Title: PE 18:2_16:0

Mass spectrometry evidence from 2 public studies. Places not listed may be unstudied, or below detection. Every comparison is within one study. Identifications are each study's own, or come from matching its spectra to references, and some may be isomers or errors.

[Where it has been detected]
- feces (Homo sapiens)  1 study
- blood plasma (Mus musculus)  1 study

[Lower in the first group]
- high-fat diet for 10 weeks vs chow diet, both in adult mice [blood plasma of male C57BL/6 mice]: 2.3-fold (n=10)